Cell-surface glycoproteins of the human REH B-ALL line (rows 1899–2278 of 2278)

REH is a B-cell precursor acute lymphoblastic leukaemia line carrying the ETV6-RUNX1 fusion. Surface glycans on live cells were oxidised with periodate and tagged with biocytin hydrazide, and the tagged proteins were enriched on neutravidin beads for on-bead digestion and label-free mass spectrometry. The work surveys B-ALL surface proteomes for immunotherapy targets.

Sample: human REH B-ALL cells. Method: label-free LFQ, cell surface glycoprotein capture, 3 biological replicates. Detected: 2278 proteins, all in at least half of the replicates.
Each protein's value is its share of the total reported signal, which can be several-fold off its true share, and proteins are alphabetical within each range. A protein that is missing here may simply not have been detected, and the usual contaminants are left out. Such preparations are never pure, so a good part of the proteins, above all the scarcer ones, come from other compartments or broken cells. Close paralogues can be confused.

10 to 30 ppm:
gene	name
ALG1	Chitobiosyldiphosphodolichol beta-mannosyltransferase
ALG8	Dolichyl pyrophosphate Glc1Man9GlcNAc2 alpha-1,3-glucosyltransferase
AZGP1	Zinc-alpha-2-glycoprotein
DDR1	Epithelial discoidin domain-containing receptor 1
DGLUCY	D-glutamate cyclase, mitochondrial
DHFR	Dihydrofolate reductase
FUBP3	Far upstream element-binding protein 3
FYTTD1	UAP56-interacting factor
GET4	Golgi to ER traffic protein 4 homolog
GFM1	Elongation factor G, mitochondrial
GMFG	Glia maturation factor gamma
GOLIM4	Golgi integral membrane protein 4
GRK6	G protein-coupled receptor kinase 6
HDLBP	Vigilin
IK	Protein Red
ILK	Scaffold protein ILK
ILVBL	2-hydroxyacyl-CoA lyase 2
LRBA	Lipopolysaccharide-responsive and beige-like anchor protein
MFN2	Mitofusin-2
MGST3	Glutathione S-transferase 3, mitochondrial
MKRN2	E3 ubiquitin-protein ligase makorin-2
MRPL20	Large ribosomal subunit protein bL20m
MRPL41	Large ribosomal subunit protein mL41
MRPS30	Large ribosomal subunit protein mL65
NBAS	NBAS subunit of NRZ tethering complex
NEK7	Serine/threonine-protein kinase Nek7
NEPRO	Nucleolus and neural progenitor protein
NKAP	NF-kappa-B-activating protein
NOP14	Nucleolar protein 14
NUBP2	Cytosolic Fe-S cluster assembly factor NUBP2
POLR1B	DNA-directed RNA polymerase I subunit RPA2
POLR1C	DNA-directed RNA polymerases I and III subunit RPAC1
POM121	Nuclear envelope pore membrane protein POM 121
PPM1G	Protein phosphatase 1G
PRORP	Mitochondrial ribonuclease P catalytic subunit
RAB35	Ras-related protein Rab-35
SEC61B	Protein transport protein Sec61 subunit beta
SLC25A40	Mitochondrial glutathione transporter SLC25A40
SMC5	Structural maintenance of chromosomes protein 5
SPCS2	Signal peptidase complex subunit 2
SRGAP2	SLIT-ROBO Rho GTPase-activating protein 2
TBL2	Transducin beta-like protein 2
TBRG4	FAST kinase domain-containing protein 4
TMEM106B	Transmembrane protein 106B
TPX2	Targeting protein for Xklp2
TXNIP	Thioredoxin-interacting protein
WDR82	WD repeat-containing protein 82
YWHAH	14-3-3 protein eta
ZNF184	Zinc finger protein 184

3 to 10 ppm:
gene	description
AASS	Alpha-aminoadipic semialdehyde synthase, mitochondrial
ABCA1	Phospholipid-transporting ATPase ABCA1
ABCB6	ATP-binding cassette sub-family B member 6
ABCF3	ATP-binding cassette sub-family F member 3
ACOX1	Peroxisomal acyl-coenzyme A oxidase 1
ACP2	Lysosomal acid phosphatase
ACTN1	Alpha-actinin-1
ADPGK	ADP-dependent glucokinase
AHCYL1/AHCYL2	S-adenosylhomocysteine hydrolase-like protein 1
AKAP8	A-kinase anchor protein 8
AKR1B1	Aldo-keto reductase family 1 member B1
ALDH4A1	Delta-1-pyrroline-5-carboxylate dehydrogenase, mitochondrial
ALDH5A1	Succinate-semialdehyde dehydrogenase, mitochondrial
ALG10B/ALG10	Dol-P-Glc:Glc(2)Man(9)GlcNAc(2)-PP-Dol alpha-1,2-glucosyltransferase
ANAPC7	Anaphase-promoting complex subunit 7
APRT	Adenine phosphoribosyltransferase
ARAF	Serine/threonine-protein kinase A-Raf
ARHGAP17	Rho GTPase-activating protein 17
ARHGAP4	Rho GTPase-activating protein 4
ARPC1B	Actin-related protein 2/3 complex subunit 1B
ARPC3	Actin-related protein 2/3 complex subunit 3
ATG4B	Cysteine protease ATG4B
ATP5MF	ATP synthase F(0) complex subunit f, mitochondrial
ATRX	Transcriptional regulator ATRX
ATXN2	Ataxin-2
B3GNT2	N-acetyllactosaminide beta-1,3-N-acetylglucosaminyltransferase 2
BCS1L	Mitochondrial chaperone BCS1
BLM	RecQ-like DNA helicase BLM
BRD1	Bromodomain-containing protein 1
BRD3	Bromodomain-containing protein 3
BRIX1	Ribosome biogenesis protein BRX1 homolog
BYSL	Bystin
CAMK2G	Calcium/calmodulin-dependent protein kinase type II subunit gamma
CARM1	Histone-arginine methyltransferase CARM1
CBARP	Voltage-dependent calcium channel beta subunit-associated regulatory protein
CCDC28B	Coiled-coil domain-containing protein 28B
CD83	CD83 antigen
CD9	CD9 antigen
CDC27	Cell division cycle protein 27 homolog
CDK4	Cyclin-dependent kinase 4
CDK9	Cyclin-dependent kinase 9
CEMIP2	Cell surface hyaluronidase CEMIP2
CHD7	Chromodomain-helicase-DNA-binding protein 7
CHEK1	Serine/threonine-protein kinase Chk1
CHID1	Chitinase domain-containing protein 1
CHMP4B	Charged multivesicular body protein 4b
CHORDC1	Cysteine and histidine-rich domain-containing protein 1
CHTOP	Chromatin target of PRMT1 protein
CIRBP	Cold-inducible RNA-binding protein
CMAS	N-acylneuraminate cytidylyltransferase
CMSS1	Protein CMSS1
COG3	Conserved oligomeric Golgi complex subunit 3
COPS2	COP9 signalosome complex subunit 2
COX15	Heme A synthase COX15
CPOX	Oxygen-dependent coproporphyrinogen-III oxidase, mitochondrial
CPSF1	Cleavage and polyadenylation specificity factor subunit 1
CPSF2	Cleavage and polyadenylation specificity factor subunit 2
CRNKL1	Crooked neck-like protein 1
CRTAP	Cartilage-associated protein
CRYBG1	Beta/gamma crystallin domain-containing protein 1
CUL2	Cullin-2
DCXR	L-xylulose reductase
DDX27	Probable ATP-dependent RNA helicase DDX27
DDX31	ATP-dependent DNA helicase DDX31
DDX42	ATP-dependent RNA helicase DDX42
DEF6	Differentially expressed in FDCP 6 homolog
DENND3	DENN domain-containing protein 3
DOCK11	Dedicator of cytokinesis protein 11
DRG2	Developmentally-regulated GTP-binding protein 2
DYNC1I2	Cytoplasmic dynein 1 intermediate chain 2
ECSIT	Evolutionarily conserved signaling intermediate in Toll pathway, mitochondrial
EFNA1	Ephrin-A1
EHMT2	Histone-lysine N-methyltransferase EHMT2
EIF2B1	Translation initiation factor eIF2B subunit alpha
EIF2B2	Translation initiation factor eIF2B subunit beta
EIF4E	Eukaryotic translation initiation factor 4E
ELOVL1	Very long chain fatty acid elongase 1
EMC2	ER membrane protein complex subunit 2
EMC7	Endoplasmic reticulum membrane protein complex subunit 7
EP400	E1A-binding protein p400
ESAM	Endothelial cell-selective adhesion molecule
ETF1	Eukaryotic peptide chain release factor subunit 1
EZH2	Histone-lysine N-methyltransferase EZH2
FAM111B	Serine protease FAM111B
FAM234B	Protein FAM234B
FANCD2	Fanconi anemia group D2 protein
FAT4	Protocadherin Fat 4
FCF1	rRNA-processing protein FCF1 homolog
FDXR	NADPH:adrenodoxin oxidoreductase, mitochondrial
FLRT3	Leucine-rich repeat transmembrane protein FLRT3
FRYL	Protein furry homolog-like
FSCN1	Fascin
GATAD2A	Transcriptional repressor p66-alpha
GBA1	Lysosomal acid glucosylceramidase
GIT1	ARF GTPase-activating protein GIT1
GLIPR2	Golgi-associated plant pathogenesis-related protein 1
GNG2	Guanine nucleotide-binding protein G(I)/G(S)/G(O) subunit gamma-2
GPAA1	GPI-anchor transamidase component GPAA1
GPR107	Protein GPR107
GSDMA	Gasdermin-A
GSPT1	Eukaryotic peptide chain release factor GTP-binding subunit ERF3A
GSTK1	Glutathione S-transferase kappa 1
GTF3C1	General transcription factor 3C polypeptide 1
HABP2	Factor VII-activating protease
HDGFL2	Hepatoma-derived growth factor-related protein 2
HIBADH	3-hydroxyisobutyrate dehydrogenase, mitochondrial
ICMT	Protein-S-isoprenylcysteine O-methyltransferase
IL6ST	Interleukin-6 receptor subunit beta
INF2	Inverted formin-2
INO80	Chromatin-remodeling ATPase INO80
INTS11	Integrator complex subunit 11
INTS2	Integrator complex subunit 2
IPO4	Importin-4
ITPA	Inosine triphosphate pyrophosphatase
JAK3	Tyrosine-protein kinase JAK3
KCNMA1	Calcium-activated potassium channel subunit alpha-1
KIDINS220	Kinase D-interacting substrate of 220 kDa
KIF4A/KIF4B	Chromosome-associated kinesin KIF4A
KMT2A	Histone-lysine N-methyltransferase 2A
L2HGDH	L-2-hydroxyglutarate dehydrogenase, mitochondrial
LACTB	Serine beta-lactamase-like protein LACTB, mitochondrial
LAMTOR1	Ragulator complex protein LAMTOR1
LAX1	Lymphocyte transmembrane adapter 1
LLGL1	Lethal(2) giant larvae protein homolog 1
LMBRD1	Lysosomal cobalamin transport escort protein LMBD1
LPAR2	Lysophosphatidic acid receptor 2
LPCAT3	Lysophospholipid acyltransferase 5
LRCH3	DISP complex protein LRCH3
LRP5	Low-density lipoprotein receptor-related protein 5
LSS	Lanosterol synthase
LYPLA1	Acyl-protein thioesterase 1
MAD2L1	Mitotic spindle assembly checkpoint protein MAD2A
MAN2A1	Alpha-mannosidase 2
MAP2K1	Dual specificity mitogen-activated protein kinase kinase 1
MAP4K1	Mitogen-activated protein kinase kinase kinase kinase 1
MAZ	Myc-associated zinc finger protein
MCU	Calcium uniporter protein, mitochondrial
MDN1	Midasin
MED23	Mediator of RNA polymerase II transcription subunit 23
MEPCE	7SK snRNA methylphosphate capping enzyme
MGAT1	Alpha-1,3-mannosyl-glycoprotein 2-beta-N-acetylglucosaminyltransferase
MICOS13	MICOS complex subunit MIC13
MLH1	DNA mismatch repair protein Mlh1
MPC2	Mitochondrial pyruvate carrier 2
MRPL10	Large ribosomal subunit protein uL10m
MRPL23	Large ribosomal subunit protein uL23m
MRPL27	Large ribosomal subunit protein bL27m
MRPL28	Large ribosomal subunit protein bL28m
MRPL48	Large ribosomal subunit protein mL48
MRPS11	Small ribosomal subunit protein uS11m
MRPS18A	Large ribosomal subunit protein mL66
MRPS26	Small ribosomal subunit protein mS26
MTOR	Serine/threonine-protein kinase mTOR
MX1	Interferon-induced GTP-binding protein Mx1
NADK2	NAD kinase 2, mitochondrial
NCAPD3	Condensin-2 complex subunit D3
NDUFB5	NADH dehydrogenase [ubiquinone] 1 beta subcomplex subunit 5, mitochondrial
NELFB	Negative elongation factor B
NETO1	Neuropilin and tolloid-like protein 1
NIFK	MKI67 FHA domain-interacting nucleolar phosphoprotein
NKTR	NK-tumor recognition protein
NLRX1	NLR family member X1
NME2/NME2P1	Nucleoside diphosphate kinase B
NOC4L	Nucleolar complex protein 4 homolog
NOL10	Nucleolar protein 10
NOL11	Nucleolar protein 11
NRBP1	Nuclear receptor-binding protein
NRP2	Neuropilin-2
NSUN5	28S rRNA (cytosine-C(5))-methyltransferase
NT5C2	Cytosolic purine 5'-nucleotidase
NUP88	Nuclear pore complex protein Nup88
NXF1	Nuclear RNA export factor 1
OGA	Protein O-GlcNAcase
OGT	UDP-N-acetylglucosamine--peptide N-acetylglucosaminyltransferase 110 kDa subunit
OS9	Protein OS-9
P3H1	Prolyl 3-hydroxylase 1
PAK2/PAK3	Serine/threonine-protein kinase PAK 2
PALM	Paralemmin-1
PCLAF	PCNA-associated factor
PDCD6	Programmed cell death protein 6
PDLIM1	PDZ and LIM domain protein 1
PIK3C3	Phosphatidylinositol 3-kinase catalytic subunit type 3
PITPNB	Phosphatidylinositol transfer protein beta isoform
PITRM1	Presequence protease, mitochondrial
PLD4	5'-3' exonuclease PLD4
PLEC	Plectin
POLR2C	DNA-directed RNA polymerase II subunit RPB3
POLR2E	DNA-directed RNA polymerases I, II, and III subunit RPABC1
PPAN	Suppressor of SWI4 1 homolog
PPAT	Amidophosphoribosyltransferase
PRKAA1	5'-AMP-activated protein kinase catalytic subunit alpha-1
PRKAG1	5'-AMP-activated protein kinase subunit gamma-1
PRKRA	Interferon-inducible double-stranded RNA-dependent protein kinase activator A
PRPF38B	Pre-mRNA-splicing factor 38B
PRPSAP2	Phosphoribosyl pyrophosphate synthase-associated protein 2
PRRC2C	Protein PRRC2C
PRXL2A	Peroxiredoxin-like 2A
PSMA1	Proteasome subunit alpha type-1
PSMA4	Proteasome subunit alpha type-4
PSMD5	26S proteasome non-ATPase regulatory subunit 5
PSMD8	26S proteasome non-ATPase regulatory subunit 8
PSME3	Proteasome activator complex subunit 3
PTGER4	Prostaglandin E2 receptor EP4 subtype
PTPRE	Receptor-type tyrosine-protein phosphatase epsilon
PWP2	Periodic tryptophan protein 2 homolog
PXDN	Peroxidasin homolog
PYCR2	Pyrroline-5-carboxylate reductase 2
RAB29	Ras-related protein Rab-7L1
RAB3GAP1	Rab3 GTPase-activating protein catalytic subunit
RAB5A	Ras-related protein Rab-5A
RAE1	mRNA export factor RAE1
RAI1	Retinoic acid-induced protein 1
RALA	Ras-related protein Ral-A
RAVER1	Ribonucleoprotein PTB-binding 1
RBM4/RBM4B	RNA-binding protein 4
RBMX2	RNA-binding motif protein, X-linked 2
RDH11	Retinol dehydrogenase 11
RNGTT	mRNA-capping enzyme
RP2	Protein XRP2
RPF2	Ribosome production factor 2 homolog
RPP30	Ribonuclease P protein subunit p30
RRAGC/RRAGD	Ras-related GTP-binding protein C
RRBP1	Ribosome-binding protein 1
RRM2	Ribonucleoside-diphosphate reductase subunit M2
RRP1	Ribosomal RNA processing protein 1 homolog A
RRP8	Ribosomal RNA-processing protein 8
RTF2	Replication termination factor 2
SAAL1	Protein SAAL1
SARS2	Serine--tRNA ligase, mitochondrial
SCAF11	Protein SCAF11
SCAF4	SR-related and CTD-associated factor 4
SDC2	Syndecan-2
SEC23B	Protein transport protein Sec23B
SEC24B	Protein transport protein Sec24B
SENP1	Sentrin-specific protease 1
SF3B4	Splicing factor 3B subunit 4
SLC35E1	Solute carrier family 35 member E1
SLC4A11	Solute carrier family 4 member 11
SLITRK4	SLIT and NTRK-like protein 4
SLTM	SAFB-like transcription modulator
SMC6	Structural maintenance of chromosomes protein 6
SMN1	Survival motor neuron protein
SNTB2	Beta-2-syntrophin
SP1	Transcription factor Sp1
SRPRA	Signal recognition particle receptor subunit alpha
SSBP1	Single-stranded DNA-binding protein, mitochondrial
ST6GAL1	Beta-galactoside alpha-2,6-sialyltransferase 1
STAT5A	Signal transducer and activator of transcription 5A
STAU2	Double-stranded RNA-binding protein Staufen homolog 2
STIM2	Stromal interaction molecule 2
STK38	Serine/threonine-protein kinase 38
SUPV3L1	ATP-dependent RNA helicase SUPV3L1, mitochondrial
SYK	Tyrosine-protein kinase SYK
TAMM41	Phosphatidate cytidylyltransferase, mitochondrial
TAPT1	Transmembrane anterior posterior transformation protein 1 homolog
TARBP1	tRNA (guanosine(18)-2'-O)-methyltransferase TARBP1
TBC1D5	TBC1 domain family member 5
TFB1M	Dimethyladenosine transferase 1, mitochondrial
TFIP11	Tuftelin-interacting protein 11
TGOLN2	Trans-Golgi network integral membrane protein 2
THOC1	THO complex subunit 1
THOC6	THO complex subunit 6
TIMM21	Mitochondrial import inner membrane translocase subunit Tim21
TIMM29	Mitochondrial import inner membrane translocase subunit Tim29
TK1	Thymidine kinase, cytosolic
TLE3/TLE1/TLE4/…	Transducin-like enhancer protein 3
TMCO1	Calcium load-activated calcium channel
TMEM126A	Transmembrane protein 126A
TMEM167A	Protein kish-A
TMEM201	Transmembrane protein 201
TMEM209	Transmembrane protein 209
TMEM263	Transmembrane protein 263
TMEM9	Proton-transporting V-type ATPase complex assembly regulator TMEM9
TMX4	Thioredoxin-related transmembrane protein 4
TOLLIP	Toll-interacting protein
TOMM22	Mitochondrial import receptor subunit TOM22 homolog
TONSL	Tonsoku-like protein
TPP1	Tripeptidyl-peptidase 1
TRAFD1	TRAF-type zinc finger domain-containing protein 1
TRMT1L	tRNA (guanine(27)-N(2))-dimethyltransferase
TRPM2	Transient receptor potential cation channel subfamily M member 2
TSN	Translin
TTC27	Tetratricopeptide repeat protein 27
TTI1	TELO2-interacting protein 1 homolog
TYMS	Thymidylate synthase
UCHL5	Ubiquitin carboxyl-terminal hydrolase isozyme L5
UCK2	Uridine-cytidine kinase 2
UQCRQ	Cytochrome b-c1 complex subunit 8
VASP	Vasodilator-stimulated phosphoprotein
WARS1	Tryptophan--tRNA ligase, cytoplasmic
WASHC5	WASH complex subunit 5
WDFY4	WD repeat- and FYVE domain-containing protein 4
WDR3	WD repeat-containing protein 3
WDR5	WD repeat-containing protein 5
WDR76	WD repeat-containing protein 76
WIZ	Protein Wiz
WWP2	NEDD4-like E3 ubiquitin-protein ligase WWP2
XPO6	Exportin-6
YBEY	Endoribonuclease YbeY
YTHDF1	YTH domain-containing family protein 1
ZMYM2	Zinc finger MYM-type protein 2
ZNF280C	Zinc finger protein 280C
ZNF3	Zinc finger protein 3
ZNF316	Zinc finger protein 316
ZNF362	Zinc finger protein 362
ZNF48	Zinc finger protein 48
ZNF598	E3 ubiquitin-protein ligase ZNF598
ZNF608	Zinc finger protein 608
ZNF629	Zinc finger protein 629
ZNF638	Zinc finger protein 638
ZNF668	Zinc finger protein 668
ZNF687	Zinc finger protein 687
ZNF770	Zinc finger protein 770
ZRANB2	Zinc finger Ran-binding domain-containing protein 2

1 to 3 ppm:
gene name	protein
AHDC1	Transcription factor Gibbin
APEX1	DNA repair nuclease/redox regulator APEX1
AURKAIP1	Small ribosomal subunit protein mS38
CDC7	Cell division cycle 7-related protein kinase
EHMT1	Histone-lysine N-methyltransferase EHMT1
GADD45GIP1	Large ribosomal subunit protein mL64
MAVS	Mitochondrial antiviral-signaling protein
NSD3	Histone-lysine N-methyltransferase NSD3
PELO	Protein pelota homolog
RAPGEF6	Rap guanine nucleotide exchange factor 6
SLC38A10	Solute carrier family 38 member 10
SLIT2	Slit homolog 2 protein
TGS1	Trimethylguanosine synthase
THYN1	Thymocyte nuclear protein 1
TNFSF9	Tumor necrosis factor ligand superfamily member 9
TUBGCP4	Gamma-tubulin complex component 4
UTP14A/UTP14C	U3 small nucleolar RNA-associated protein 14 homolog A